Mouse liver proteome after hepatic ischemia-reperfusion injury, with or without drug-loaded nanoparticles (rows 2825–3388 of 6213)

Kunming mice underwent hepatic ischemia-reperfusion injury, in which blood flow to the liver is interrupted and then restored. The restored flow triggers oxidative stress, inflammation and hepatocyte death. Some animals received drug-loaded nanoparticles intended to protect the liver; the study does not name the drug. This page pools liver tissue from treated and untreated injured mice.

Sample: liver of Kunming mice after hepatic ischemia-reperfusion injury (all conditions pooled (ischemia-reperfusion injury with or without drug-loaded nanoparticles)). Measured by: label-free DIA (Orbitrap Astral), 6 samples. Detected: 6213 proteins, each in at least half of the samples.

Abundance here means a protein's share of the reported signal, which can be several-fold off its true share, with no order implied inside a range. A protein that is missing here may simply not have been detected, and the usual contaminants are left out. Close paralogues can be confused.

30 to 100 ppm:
Abhd6 [Q8R2Y0]; Ablim1 [Q8K4G5]; Acbd3 [Q8BMP6]; Acot8 [P58137]; Acyp1 [P56376]; Afg3l1 [Q920A7]; Aif1 [O70200]; Aip [O08915].
Aldoc [P05063]; Alg10b [Q3UGP8]; Alg2 [Q9DBE8]; Alg8 [Q6P8H8]; Ampd2 [Q9DBT5]; Ankfy1 [Q810B6]; Ankle2 [Q6P1H6]; Ap3s1 [Q9DCR2].
Appl1 [Q8K3H0]; Arfgef1 [G3X9K3]; Arhgap1 [Q5FWK3]; Arl5a [Q80ZU0]; Asrgl1 [Q8C0M9]; Atp2b1 [G5E829]; Atp6v1d [P57746]; Atpaf2 [Q91YY4].
Aup1 [P70295]; B4galt1 [P15535]; Brd2 [Q7JJ13]; Brk1 [Q91VR8]; Cadm1 [Q8R5M8]; Camsap2 [Q8C1B1]; Cbx3 [P23198]; Cbx5 [Q61686].
Ccdc124 [Q9D8X2]; Ccdc43 [Q9CR29]; Ccdc51 [Q3URS9]; Ccdc86 [Q9JJ89]; Ccdc90b [Q8C3X2]; Ccdc93 [Q7TQK5]; Cd151 [O35566]; Cd5l [Q9QWK4].
Cda [P56389]; Cdc42bpb [Q7TT50]; Cdc5l [Q6A068]; Cdk5 [P49615]; Cherp [Q8CGZ0]; Chmp1a [Q921W0]; Chmp1b1 [Q99LU0]; Chmp2b [Q8BJF9].
Clns1a [Q61189]; Cnn3 [Q9DAW9]; Cog1 [Q9Z160]; Cog4 [Q8R1U1]; Cog7 [Q3UM29]; Commd3 [Q63829]; Commd7 [Q8BG94]; Comtd1 [Q8BIG7].
Cpne1 [Q8C166]; Csnk1a1 [Q8BK63]; Ctbp1 [O88712]; Cyba [Q61462]; Cyp2j6 [O54750]; Cyp3a16 [Q64481]; Daglb [Q91WC9]; Dcaf11 [Q91VU6].
Dctn1 [O08788]; Dctn3 [Q9Z0Y1]; Dctn5 [Q9QZB9]; Deptor [Q570Y9]; Des [P31001]; Dhrsx [Q8VBZ0]; Dhx36 [Q8VHK9]; Dis3l2 [Q8CI75].
Dmd [P11531]; Dnah2 [P0C6F1]; Dnajc1 [Q61712]; Dnph1 [Q80VJ3]; Dpysl3 [Q62188]; Dsg2 [O55111]; Dtymk [P97930]; Dynll1 [P63168].
Ecpas [Q6PDI5]; Ehd4 [Q9EQP2]; Eif2b1 [Q99LC8]; Eif2b5 [Q8CHW4]; Eipr1 [Q8K0G5]; Elmo3 [Q8BYZ7]; Emd [O08579]; Eng [Q63961].
Ero1b [Q8R2E9]; Errfi1 [Q99JZ7]; Esyt2 [Q3TZZ7]; Etfrf1 [Q91V16]; F13b [Q07968]; F9 [P16294]; Fam114a2 [Q8VE88]; Fdft1 [P53798].
Gadd45gip1 [Q9CR59]; Gak [Q99KY4]; Galnt2 [Q6PB93]; Gbp2 [Q9Z0E6]; Gbp7 [Q91Z40]; Gdpgp1 [Q3TLS3]; Glipr2 [Q9CYL5]; Gna13 [P27601].
Gpld1 [O70362]; Gpx3 [P46412]; Habp4 [Q9JKS5]; Hcfc1 [Q61191]; Herc4 [Q6PAV2]; Herpud1 [Q9JJK5]; Hk3 [Q3TRM8]; Hnf4a [P49698].
Hnrnpa0 [Q9CX86]; Hpgd [Q8VCC1]; Hsbp1 [Q9CQZ1]; Ifitm2 [Q99J93]; Igf2r [Q07113]; Ilf2 [Q9CXY6]; Insr [P15208]; Ipo4 [Q8VI75].
Ipo9 [Q91YE6]; Isca2 [Q9DCB8]; Itpr2 [Q9Z329]; Itsn1 [Q9Z0R4]; Kctd12 [Q6WVG3]; Kdm5c [P41230]; Kif13a [Q9EQW7]; Kpna1 [Q60960].
Lamtor1 [Q9CQ22]; Larp4b [Q6A0A2]; Lclat1 [Q3UN02]; Lin7c [O88952]; Lnpk [Q7TQ95]; Lrrfip2 [Q91WK0]; Lsm4 [Q9QXA5]; Lyz2 [P08905].
Macroh2a2 [Q8CCK0]; Map1s [Q8C052]; Mboat7 [Q8CHK3]; Mcu [Q3UMR5]; Mcur1 [Q9CXD6]; Mfn1 [Q811U4]; Mical1 [Q8VDP3]; Mindy1 [Q76LS9].
Mipep [A6H611]; Mms19 [Q9D071]; Mocos [Q14CH1]; Mon2 [Q80TL7]; Mrpl15 [Q9CPR5]; Mrpl2 [Q9D773]; Mrpl24 [Q9CQ06]; Mrpl37 [Q921S7].
Mrpl38 [Q8K2M0]; Mrpl41 [Q9CQN7]; Mrpl42 [Q9CPV3]; Mrpl44 [Q9CY73]; Mrpl47 [Q8K2Y7]; Mrpl53 [Q9D1H8]; Mrpl57 [Q9CQF8]; Mrpl58 [Q8R035].
Mrps16 [Q9CPX7]; Mrps2 [Q924T2]; Mrps23 [Q8VE22]; Mrps30 [Q9D0G0]; Mrps31 [Q61733]; Mrps34 [Q9JIK9]; Msrb2 [Q78J03]; mt-Nd2 [P03893].
Mtor [Q9JLN9]; Mzb1 [Q9D8I1]; Naa35 [Q6PHQ8]; Nadk [P58058]; Nadsyn1 [Q711T7]; Nanp [Q9CPT3]; Napg [Q9CWZ7]; Ndufv3 [Q8BK30].
Nfic [P70255]; Nherf2 [Q9JHL1]; Nhlrc2 [Q8BZW8]; Nipsnap2 [O55126]; Nubp2 [Q9R061]; Nudt14 [Q9D142]; Nup50 [Q9JIH2]; Nup58 [Q8R332].
Ociad2 [Q9D8W7]; Ocln [Q61146]; Oma1 [Q9D8H7]; Osgep [Q8BWU5]; Ig kappa chain V-V region L6 (P01638); Ig kappa chain V region Mem5 (P84750); Parl [Q5XJY4]; Pbdc1 [Q9D0B6].
Pcmtd1 [P59913]; Pcnp [Q6P8I4]; Pds5b [Q4VA53]; Pea15 [Q62048]; Pes1 [Q9EQ61]; Pex11b [Q9Z210]; Pex6 [Q99LC9]; Pex7 [P97865].
Pfdn6 [Q03958]; Pgam5 [Q8BX10]; Pin1 [Q9QUR7]; Pin4 [Q9CWW6]; Plbd2 [Q3TCN2]; Plcb3 [P51432]; Pld3 [O35405]; Plod3 [Q9R0E1].
Plrg1 [Q922V4]; Pltp [P55065]; Plvap [Q91VC4]; Pnpla7 [A2AJ88]; Pofut2 [Q8VHI3]; Ppil1 [Q9D0W5]; Ppp2r2a [Q6P1F6]; Ppp2r5e [Q61151].
Ppp4r4 [Q8C0Y0]; Ppt2 [O35448]; Prpf31 [Q8CCF0]; Prpf6 [Q91YR7]; Prrc2c [Q3TLH4]; Psen2 [Q61144]; Pspc1 [Q8R326]; Ptcd3 [Q14C51].
Pttg1ip [Q8R143]; Rab22a [P35285]; Rai14 [Q9EP71]; Rars2 [Q3U186]; Rbm10 [Q99KG3]; Rdh13 [Q8CEE7]; Reep3 [Q99KK1]; Rimoc1 [Q8BR90].
Rmnd1 [Q8CI78]; Rnf141 [Q99MB7]; Rnf213 [E9Q555]; Rpa2 [Q62193]; Rpap3 [Q9D706]; Rras2 [P62071]; Rsl1d1 [Q8BVY0]; Rusf1 [Q91W34].
Rxra [P28700]; Sco2 [Q8VCL2]; Sec16b [Q91XT4]; Selenop [P70274]; Serpinb1a [Q9D154]; Sf3a2 [Q62203]; Sh3gl1 [Q62419]; Shfl [Q8CAK3].
Shtn1 [Q8K2Q9]; Slc16a10 [Q3U9N9]; Slc23a1 [Q9Z2J0]; Slc35d1 [A2AKQ0]; Slc38a4 [Q8R1S9]; Smarcc2 [Q6PDG5]; Smoc1 [Q8BLY1]; Snrpf [P62307].
Sod3 [O09164]; Sp110 [Q8BVK9]; Sparc [P07214]; Spg21 [Q9CQC8]; Sppl2a [Q9JJF9]; Sra1 [Q80VJ2]; Srsf9 [Q9D0B0]; St3gal1 [P54751].
St3gal4 [Q91Y74]; St6gal1 [Q64685]; Stab2 [Q8R4U0]; Stau1 [Q9Z108]; Stfa3 [P35173]; Stk25 [Q9Z2W1]; Stmn1 [P54227]; Sugct [Q7TNE1].
Tagln [P37804]; Taok3 [Q8BYC6]; Tap2 [P36371]; Tapt1 [Q4VBD2]; Tbc1d17 [Q8BYH7]; Tbc1d24 [Q3UUG6]; Tfb1m [Q8JZM0]; Them4 [Q3UUI3].
Thoc1 [Q8R3N6]; Thop1 [Q8C1A5]; Timmdc1 [Q8BUY5]; Tiprl [Q8BH58]; Tlcd4 [Q8CGF5]; Tm9sf1 [Q9DBU0]; Tmem120a [Q8C1E7]; Tpd52 [Q62393].
Tram2 [Q924Z5]; Triobp [Q99KW3]; Trir [Q9D735]; Trmt1 [Q3TX08]; Tsg101 [Q61187]; Tspan9 [Q8BJU2]; Ttll12 [Q3UDE2]; Txlna [Q6PAM1].
Ubac2 [Q8R1K1]; Ube2g1 [P62254]; Ube3c [Q80U95]; Ublcp1 [Q8BGR9]; Ubxn4 [Q8VCH8]; Uck1 [P52623]; Usp4 [P35123]; Vac14 [Q80WQ2].
Washc1 [Q8VDD8]; Washc2 [Q6PGL7]; Wbp11 [Q923D5]; Wrnip1 [Q91XU0]; Xpot [Q9CRT8]; Yif1b [Q9CX30]; Zbtb20 [Q8K0L9]; Zdhhc5 [Q8VDZ4].
Zfr [O88532]; Zfyve1 [Q810J8].

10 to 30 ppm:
Aars2 [Q14CH7]; Abcb8 [Q9CXJ4]; Abcf3 [Q8K268]; Acot9 [Q9R0X4]; Acox3 [Q9EPL9]; Adck5 [Q80V03]; Add3 [Q9QYB5]; Agfg1 [Q8K2K6]; Agfg2 [Q80WC7]; Ahctf1 [Q8CJF7]; Aifm2 [Q8BUE4]; Akr1e2 [Q9DCT1]; Alg3 [Q8K2A8].
Amy1 [P00687]; Arhgef2 [Q60875]; Arhgef7 [Q9ES28]; Armt1 [A6H630]; Ascc3 [E9PZJ8]; Atg16l1 [Q8C0J2]; Atp6v1c1 [Q9Z1G3]; Atp8a1 [P70704]; Atxn10 [P28658]; Bcap29 [Q61334]; Bet1 [O35623]; Bgn [P28653]; Bid [P70444].
Bloc1s3 [Q5U5M8]; Brcc3 [P46737]; Bsdc1 [Q80Y55]; C1s1 [Q8CG14]; C5 [P06684]; Camp [P51437]; Capg [P24452]; Ccdc127 [Q3TC33]; Ccny [Q8BGU5]; Cd2ap [Q9JLQ0]; Cdc40 [Q9DC48]; Cdc73 [Q8JZM7]; Cdh5 [P55284].
Cdk11b [P24788]; Cert1 [Q9EQG9]; Chkb [O55229]; Chordc1 [Q9D1P4]; Ciao1 [Q99KN2]; Cldnd1 [Q9CQX5]; Cmc1 [Q9CPZ8]; Cmtr1 [Q9DBC3]; Cnpy4 [Q8BQ47]; Cog2 [Q921L5]; Cpn1 [Q9JJN5]; Creld1 [Q91XD7]; Crppa [Q5RJG7].
Cwc15 [Q9JHS9]; Dis3 [Q9CSH3]; Dmtn [Q9WV69]; Dnajb1 [Q9QYJ3]; Dynlrb1 [P62627]; Ears2 [Q9CXJ1]; Eif4g3 [Q80XI3]; Emc3 [Q99KI3]; Epb41l5 [Q8BGS1]; Erc1 [Q99MI1]; Ergic2 [Q9CR89]; Esrp2 [Q8K0G8]; Esyt1 [Q3U7R1].
Exoc1 [Q8R3S6]; Exoc2 [Q9D4H1]; Fabp7 [P51880]; Faf1 [P54731]; Farp2 [Q91VS8]; Fcer1g [P20491]; Fip1l1 [Q9D824]; Fkbp15 [Q6P9Q6]; Fn3k [Q9ER35]; Fscn1 [Q61553]; Gas2 [P11862]; Ggt5 [Q9Z2A9]; Ghitm [Q91VC9].
Glyr1 [Q922P9]; Gng2 [P63213]; Gnl2 [Q99LH1]; Golga2 [Q921M4]; Golga5 [Q9QYE6]; Gorasp1 [Q91X51]; Gpc6 [Q9R087]; Gtpbp8 [Q9CY28]; Gucy1a1 [Q9ERL9]; Habp2 [Q8K0D2]; Hax1 [O35387]; Hccs [P53702]; Hdac6 [Q9Z2V5].
Hdac7 [Q8C2B3]; Hk1 [P17710]; Hook3 [Q8BUK6]; Htatsf1 [Q8BGC0]; Iba57 [Q8CAK1]; Igbp1 [Q61249]; Inpp1 [P49442]; Ipo11 [Q8K2V6]; Itgav [P43406]; Ktn1 [Q61595]; Lamb2 [Q61292]; Lamtor2 [Q9JHS3]; Lamtor4 [Q8CF66].
Ldlr [P35951]; Lemd2 [Q6DVA0]; Lgals8 [Q9JL15]; Lipt1 [Q8VCM4]; Lman2l [P59481]; Lrrc57 [Q9D1G5]; Lsr [Q99KG5]; Luc7l [Q9CYI4]; Man2b2 [O54782]; Manba [Q8K2I4]; Mcat [Q8R3F5]; Metap1d [Q9CPW9]; Mgat1 [P27808].
Mgst3 [Q9CPU4]; Mif4gd [Q3UBZ5]; Mlst8 [Q9DCJ1]; Mob2 [Q8VI63]; Mrpl16 [Q99N93]; Mrpl20 [Q9CQL4]; Mrpl4 [Q9DCU6]; Mrpl9 [Q99N94]; Mrps18a [Q99N85]; Mrps7 [Q80X85]; Mrto4 [Q9D0I8]; Mtres1 [Q9CQF4]; Mtrex [Q9CZU3].
Napsa [O09043]; Ndufaf1 [Q9CWX2]; Ndufaf4 [Q9D1H6]; Nek7 [Q9ES74]; Nenf [Q9CQ45]; Ngef [Q8CHT1]; Ngfr [Q9Z0W1]; Nlrx1 [Q3TL44]; Nop16 [Q9CPT5]; Nubpl [Q9CWD8]; Nudcd1 [Q6PIP5]; Nudt3 [Q9JI46]; Nup133 [Q8R0G9].
Nup54 [Q8BTS4]; Odr4 [Q4PJX1]; Osbpl11 [Q8CI95]; Oxnad1 [Q8VE38]; P2rx4 [Q9JJX6]; Parn [Q8VDG3]; Pars2 [Q8CFI5]; Pawr [Q925B0]; Pde2a [Q922S4]; Pex1 [Q5BL07]; Pex3 [Q9QXY9]; Pfkm [P47857]; Pik3cb [Q8BTI9].
Pla2g6 [P97819]; Pml [Q60953]; Pnkd [Q69ZP3]; Poldip3 [Q8BG81]; Polr2b [Q8CFI7]; Pomt2 [Q8BGQ4]; Ppp1cc [P63087]; Ppp1r12a [Q9DBR7]; Prcp [Q7TMR0]; Prkab1 [Q9R078]; Prkcb [P68404]; Proz [Q9CQW3]; Prp4k [Q61136].
Prpf3 [Q922U1]; Prpf38a [Q4FK66]; Prpf38b [Q80SY5]; Psph [Q99LS3]; Ptprc [P06800]; Rab43 [Q8CG50]; Rab4a [P56371]; Rabac1 [Q9Z0S9]; Rasip1 [Q3U0S6]; Rbm17 [Q8JZX4]; Rcn3 [Q8BH97]; Rdh10 [Q8VCH7]; Recql5 [Q8VID5].
Rnf14 [Q9JI90]; Rnmt [Q9D0L8]; Rpa1 [Q8VEE4]; Rragc [Q99K70]; Rrm1 [P07742]; Scfd2 [Q8BTY8]; Sdf2 [Q9DCT5]; Selenoh [Q3UQA7]; Sema4g [Q9WUH7]; Septin8 [Q8CHH9]; Serhl [Q9EPB5]; Serinc3 [Q9QZI9]; Serpina6 [Q06770].
Shc1 [P98083]; Sirt2 [Q8VDQ8]; Sirt3 [Q8R104]; Slc11a2 [P49282]; Slc25a44 [Q8BGF9]; Slc35b2 [Q91ZN5]; Slmap [Q3URD3]; Smap [Q9R0P4]; Smc1a [Q9CU62]; Snx1 [Q9WV80]; Snx33 [Q4VAA7]; Spg11 [Q3UHA3]; Spryd7 [Q3TFQ1].
Ssrp1 [Q08943]; Stx5 [Q8K1E0]; Stxbp2 [Q64324]; Supt5h [O55201]; Sympk [Q80X82]; Tap1 [P21958]; Tatdn1 [Q6P8M1]; Tbc1d8b [A3KGB4]; Tcerg1 [Q8CGF7]; Tfrc [Q62351]; Timm22 [Q9CQ85]; Tk2 [Q9R088]; Tle3 [Q08122].
Tmem53 [Q9D0Z3]; Tmub2 [Q3V209]; Tom1 [O88746]; Tomm34 [Q9CYG7]; Tra2a [Q6PFR5]; Trabd [Q99JY4]; Trappc13 [Q3TIR1]; Treml1 [Q8K558]; Trim14 [Q8BVW3]; Trip12 [G5E870]; Trmt112 [Q9DCG9]; Tsc22d2 [E9Q7M2]; Uba3 [Q8C878].
Uba6 [Q8C7R4]; Ube2h [P62257]; Ube2o [Q6ZPJ3]; Unc45a [Q99KD5]; Usp19 [Q3UJD6]; Utp6 [Q8VCY6]; Vps45 [P97390]; Vta1 [Q9CR26]; Washc4 [Q3UMB9]; Wdr5 [P61965]; Ybx3 [Q9JKB3]; Yif1a [Q91XB7]; Yipf3 [Q3UDR8].
Zbtb8os [Q505B7]; Znf598 [Q80YR4]; Zpr1 [Q62384].